CD74 (HLA class II histocompatibility antigen gamma chain) in Homo sapiens [P04233] (entries 1 to 212 of 425)

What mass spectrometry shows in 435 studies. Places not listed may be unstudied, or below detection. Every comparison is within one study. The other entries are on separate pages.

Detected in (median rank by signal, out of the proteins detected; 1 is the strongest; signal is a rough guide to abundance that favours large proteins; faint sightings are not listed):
• B cells; rank 100 of 2900 (3 studies, 36 to 690)
• SD-1 cells; rank 160 of 5700 (1 study)
• T2 cells; rank 150 of 4700 (1 study)
• SEM cells; rank 260 of 8100 (1 study)
• CD4+ CAR-T cells; rank 230 of 5100 (1 study)
• chronic lymphocytic leukemia cells; rank 210 of 3800 (3 studies, 180 to 720)
• bile duct; rank 250 of 4600 (1 study)
• monocyte-derived dendritic cells; rank 170 of 2100 (1 study)
• spleen; rank 210 of 3200 (1 study)
• CD8+ CAR-T cells; rank 330 of 6400 (1 study)
• JJN-3 cells; rank 400 of 8400 (1 study)
• HMy2.C1R cells; rank 440 of 7700 (1 study)
• RPMI-8226 cells; rank 360 of 4900 (3 studies, 280 to 1200)
• iPSC-derived microglia; rank 420 of 6500 (3 studies, 250 to 660)
• naive B cells; rank 300 of 3300 (2 studies, 180 to 430)
• B-ALL cells; rank 240 of 1800 (1 study)
• acute myeloid leukemia cells; rank 420 of 4300 (1 study)
• AML cells; rank 490 of 5400 (2 studies, 330 to 650)
• mobilized peripheral blood CD34+ cells; rank 630 of 8300 (1 study)
• LP-1 cells; rank 620 of 8100 (1 study)
• bronchoalveolar lavage fluid; rank 410 of 3300 (2 studies, 380 to 430)
• SeAx cells; rank 430 of 3500 (1 study)
• ReN-derived astrocytes; rank 350 of 2300 (1 study)
• intestine; rank 360 of 2200 (1 study)
• leukemic stem/progenitor cells; rank 730 of 7800 (1 study)
• head and neck squamous cell carcinoma tumor; rank 810 of 9200 (1 study)
• bone marrow; rank 540 of 3800 (2 studies, 320 to 760)
• TEX cells; rank 740 of 6800 (1 study)
• MM.1S cells; rank 720 of 5600 (8 studies, middle half 470 to 1400)
• ME-1 cells; rank 740 of 5800 (1 study)
• lung alveoli; rank 410 of 1700 (1 study)
• tonsil; rank 600 of 3600 (2 studies, 160 to 1000)
• monocyte-derived macrophages; rank 660 of 4300 (9 studies, middle half 290 to 950)
• OCI-Ly1 cells; rank 900 of 7900 (1 study)
• SU.86.86 cells; rank 900 of 7900 (1 study)
• urine; rank 390 of 1500 (5 studies, 330 to 680)
• MelJuSo cells; rank 720 of 5000 (2 studies, 190 to 1300)
• A375R cells; rank 780 of 5600 (1 study)
• duodenum; rank 380 of 1300 (2 studies, 340 to 430)
• peripheral blood mononuclear cells; rank 850 of 5900 (5 studies, 470 to 1600)
• OCI-AML5 cells; rank 840 of 5900 (1 study)
• circulating osteoprogenitor cells; rank 600 of 2900 (1 study)
• temporal artery; rank 730 of 4200 (1 study)
• ovarian tumor; rank 970 of 7300 (3 studies, 240 to 1200)
• lung tumor; rank 840 of 5100 (4 studies, 780 to 990)
• ileum; rank 730 of 3500 (1 study)
• NALM-6 cells; rank 1100 of 8100 (1 study)
• iPSC-derived astrocytes (Homo sapiens with JC polyomavirus); rank 1100 of 7600 (1 study)
• honeycomb cyst airway; rank 750 of 3500 (1 study)
• RC-K8 cells; rank 1100 of 7800 (1 study)
• CD4+ T cells; rank 1100 of 7700 (2 studies, 910 to 1400)
• gastric tumor tissue immune cells; rank 540 of 1600 (1 study)
• Burkitt lymphoma tumor; rank 940 of 4900 (1 study)
• peripheral blood leukemia cells; rank 1000 of 5600 (3 studies, 820 to 1200)
• cerebrospinal fluid; rank 500 of 1300 (3 studies, 460 to 1100)
• C1R cells; rank 650 of 2200 (1 study)
• JeKo-1 cells; rank 1000 of 5500 (1 study)
• T cells; rank 890 of 4000 (5 studies, 300 to 2100)
• endometrium; rank 890 of 4000 (1 study)
• breast tumor; rank 940 of 4100 (7 studies, 460 to 2000)
• MUTZ-3 cells; rank 950 of 4200 (1 study)
• CFPAC-1 cells; rank 700 of 2300 (1 study)
• peripheral blood AML blasts; rank 1100 of 5500 (1 study)
• CD34+ bone marrow cells; rank 970 of 4100 (1 study)
• pancreatic tumor epithelium; rank 860 of 3200 (1 study)
• colon submucosa/wall; rank 860 of 3000 (1 study)
• pleura; rank 1200 of 5500 (1 study)
• oral squamous cell carcinoma; rank 1100 of 4600 (1 study)
• mature scar; rank 610 of 1400 (1 study)
• pancreatic stroma; rank 740 of 2000 (1 study)
• lung; rank 960 of 3400 (9 studies, middle half 870 to 1900)
• KYSE-270 cells; rank 1500 of 8300 (1 study)
• dermis; rank 840 of 2500 (2 studies, 400 to 1300)
• AMO-1 cells; rank 1100 of 3900 (2 studies, 360 to 1800)
• jejunal mucosa; rank 1400 of 6400 (1 study)
• thoracic aorta; rank 1400 of 6800 (1 study)
• liver metastasis; rank 1400 of 7000 (1 study)
• Calu-3 cells; rank 1500 of 7400 (2 studies, 820 to 2100)
• OPM-2 cells; rank 1600 of 8100 (1 study)
• astrocytes (Homo sapiens with Human immunodeficiency virus 1 with Severe acute respiratory syndrome coronavirus 2); rank 1300 of 5600 (1 study)
• monocytes; rank 950 of 2900 (4 studies, 790 to 1300)
• AML blasts; rank 1400 of 5800 (2 studies, 900 to 1800)
• sonicate fluid; rank 940 of 2700 (1 study)
• lymphoblastoid cells; rank 1100 of 3600 (2 studies, 620 to 1600)
• PL45 cells; rank 910 of 2500 (1 study)
• A375 cells; rank 1400 of 6000 (13 studies, middle half 1200 to 2200)
• CD34+ hematopoietic stem/progenitor cells; rank 1600 of 7000 (1 study)
• K029A cells; rank 1500 of 6300 (1 study)
• melanoma; rank 1600 of 7300 (3 studies, 1200 to 4300)
• ileal surface epithelium; rank 620 of 1100 (1 study)
• thyroid; rank 850 of 1900 (1 study)
• jejunal enterocytes; rank 1500 of 6200 (1 study)
• thyroid gland; rank 1200 of 4000 (3 studies, 770 to 1900)
• RS4;11 cells; rank 1500 of 5800 (1 study)
• epithelium overlying fibroblastic foci; rank 980 of 2500 (1 study)
• glioblastoma; rank 1600 of 6400 (3 studies, 1100 to 4400)
• small airway; rank 1000 of 2600 (1 study)
• synovial membrane; rank 1600 of 7000 (1 study)
• H1975 cells; rank 1100 of 3000 (1 study)
• LN-229 cells; rank 1100 of 2900 (1 study)
• EBC-1 cells; rank 1400 of 5000 (2 studies, 1200 to 1700)
• peripheral blood leukocytes; rank 1300 of 4100 (1 study)
• EOL-1 cells; rank 1600 of 5900 (1 study)
• tumor; rank 1600 of 6200 (1 study)
• astrocytes (Homo sapiens with Severe acute respiratory syndrome coronavirus 2); rank 1600 of 5600 (1 study)
• mitral valve; rank 1100 of 3000 (1 study)
• colon; rank 1400 of 4400 (5 studies, 800 to 1800)
• pancreatic tumor; rank 1500 of 5100 (4 studies, 1300 to 1900)
• carotid artery; rank 1000 of 2200 (1 study)
• CD8+ T cell clones; rank 1100 of 2800 (1 study)
• rectal cancer; rank 1400 of 4000 (1 study)
• Kasumi-1 cells; rank 1600 of 5200 (2 studies, 1400 to 1800)
• exocrine pancreas parenchyma; rank 1100 of 2500 (1 study)
• occipital artery; rank 1400 of 4200 (1 study)
• bone marrow plasma cells; rank 1600 of 4900 (2 studies, 1500 to 1600)
• femoral artery; rank 1400 of 3600 (1 study)
• lung airway cells; rank 870 of 1500 (1 study)
• skull; rank 1600 of 5100 (1 study)
• craniopharyngioma; rank 1400 of 3600 (1 study)
• tear fluid; rank 1200 of 2800 (4 studies, 590 to 1800)
• vertebra; rank 1700 of 5700 (1 study)
• aortic valve; rank 1400 of 3800 (1 study)
• carotid atherosclerotic plaque; rank 1300 of 3000 (2 studies, 900 to 1600)
• monocytes (Homo sapiens with Zika virus); rank 1200 of 2800 (1 study)
• lymphoma cell lines; rank 2200 of 9100 (1 study)
• activated CD4+ T cells; rank 1400 of 3400 (1 study)
• OCI-AML2 cells; rank 1700 of 5200 (2 studies, 1100 to 2200)
• MDA-MB-231 cells; rank 1800 of 5700 (20 studies, middle half 850 to 2600)
• skin; rank 1600 of 4200 (6 studies, 1100 to 2700)
• esophageal epithelium; rank 1200 of 2500 (1 study)
• vertebra bone marrow; rank 1800 of 5400 (1 study)
• KBM-7 cells; rank 2100 of 7500 (1 study)
• skin tumor; rank 1400 of 3500 (2 studies, 230 to 2600)
• pancreatic tumor stroma; rank 1100 of 1900 (1 study)
• intermediate monocytes; rank 1600 of 4100 (1 study)
• stem cell-derived islets; rank 1700 of 4700 (1 study)
• microglia; rank 2100 of 7200 (1 study)
• kidney; rank 1400 of 3200 (7 studies, 1200 to 4000)
• colorectal tumor; rank 1600 of 4000 (5 studies, 1300 to 1800)
• adrenal gland; rank 2000 of 6300 (3 studies, 1500 to 2600)
• glioblastoma tumor; rank 1400 of 3100 (1 study)
• C3A cells; rank 1500 of 3400 (1 study)
• induced regulatory T cells; rank 1500 of 3500 (1 study)
• metastatic pancreatic ductal adenocarcinoma tumor; rank 2200 of 7000 (1 study)
• SW1990 cells; rank 2200 of 7000 (1 study)
• nasal mucosa; rank 1700 of 4000 (1 study)
• MV4-11 cells; rank 2100 of 6300 (6 studies, 580 to 4900)
• meningioma; rank 1200 of 2100 (1 study)
• breast; rank 2200 of 6600 (2 studies, 1500 to 2900)
• mural thrombus; rank 1200 of 1700 (1 study)
• fibroblastic foci; rank 1400 of 2700 (1 study)
• iris; rank 1500 of 2800 (1 study)
• Capan-2 cells; rank 1400 of 2400 (3 studies, 990 to 1700)
• Calu-3 cells (Homo sapiens with Severe acute respiratory syndrome coronavirus 2); rank 2400 of 7400 (4 studies, 880 to 3300)
• pelvis bone marrow; rank 2100 of 5500 (1 study)
• THP-1 cells; rank 2200 of 6000 (9 studies, middle half 1900 to 2700)
• oral squamous cell carcinoma tissue; rank 1200 of 1700 (1 study)
• lymph node; rank 1300 of 2000 (1 study)
• Ramos cells; rank 1900 of 4500 (5 studies, 580 to 2200)
• pelvis; rank 2100 of 5400 (1 study)
• ovarian carcinoma; rank 2000 of 4400 (1 study)
• melanoma tumor; rank 1500 of 2700 (1 study)
• MDA-MB-435 cells; rank 1300 of 2000 (1 study)
• SK-MEL-147 cells; rank 2700 of 8000 (1 study)
• kidney cortex; rank 2100 of 4600 (2 studies, 1200 to 3000)
• colorectal adenoma; rank 2200 of 5200 (2 studies, 1600 to 2800)
• synovial fibroblasts; rank 1400 of 2200 (1 study)
• neutrophils; rank 2200 of 5000 (1 study)
• colon mucosa; rank 2000 of 4200 (3 studies, 1400 to 2000)
• MDA-MB-231-LM2 cells; rank 2300 of 5600 (1 study)
• ML-2 cells; rank 2400 of 5800 (1 study)
• soleus muscle; rank 2400 of 5800 (1 study)
• CaOV3 cells; rank 2200 of 5000 (1 study)
• skull bone marrow; rank 2100 of 4300 (1 study)
• pancreatic cancer cell lines; rank 1900 of 3500 (1 study)
• low-grade serous ovarian carcinoma cell lines; rank 2400 of 5500 (1 study)
• bone marrow leukemic blasts; rank 1500 of 2200 (1 study)
• stratum corneum; rank 1900 of 3500 (1 study)
• esophagus; rank 2500 of 5800 (3 studies, 1900 to 2500)
• high-grade glioma; rank 2000 of 3500 (2 studies, 1200 to 2700)
• Mono-Mac-6 cells; rank 2600 of 6000 (1 study)
• infrarenal aorta; rank 1600 of 2300 (1 study)
• WM239A cells; rank 2800 of 7200 (1 study)
• blood neutrophils; rank 2200 of 4100 (4 studies, 1700 to 2500)
• KG-1 cells; rank 2600 of 6000 (1 study)
• CD4+CCR6+ T cells; rank 2400 of 5000 (1 study)
• THP-1 macrophages; rank 2500 of 5500 (3 studies, 1600 to 3400)
• HepG2 cells; rank 2900 of 7200 (15 studies, middle half 2400 to 3600)
• olfactory mucosa; rank 2000 of 3300 (1 study)
• SK-MEL-28 cells; rank 3700 of 11000 (1 study)
• urinary bladder; rank 2400 of 4600 (1 study)
• Caco-2 cells; rank 2600 of 5200 (3 studies, 1800 to 4100)
• right atrial appendage; rank 2300 of 3900 (1 study)
• liver; rank 2500 of 4900 (15 studies, middle half 1700 to 3100)
• pancreas; rank 2900 of 6300 (2 studies, 2100 to 3700)
• meninges; rank 2000 of 3100 (1 study)
• kidney tubulointerstitium; rank 3000 of 6800 (1 study)
• SKM-1 cells; rank 2900 of 6000 (1 study)
• thymus; rank 2000 of 3100 (1 study)
• NCI-H929 cells; rank 3400 of 8500 (1 study)
• paraganglioma; rank 2200 of 3500 (1 study)
• bronchial epithelial cells; rank 2300 of 3700 (1 study)
• left ventricle; rank 3100 of 6700 (2 studies, 2500 to 3800)
• astrocytes; rank 2800 of 5600 (1 study)
• bone marrow mesenchymal stem cells; rank 2400 of 4000 (1 study)
• THP-1 cells (Homo sapiens with Semliki Forest virus); rank 2700 of 4900 (1 study)
• MM6 cells; rank 3000 of 5900 (1 study)
• induced pluripotent stem cells; rank 3500 of 7800 (8 studies, middle half 3300 to 4000)
• memory T cells; rank 3000 of 5500 (1 study)
• Caco-2 cells (Homo sapiens with Severe acute respiratory syndrome coronavirus 2); rank 2900 of 5200 (3 studies, 1900 to 4000)
• iPSC-derived cardiomyocyte differentiation culture; rank 2700 of 4400 (1 study)
• embryoid bodies; rank 4000 of 9500 (1 study)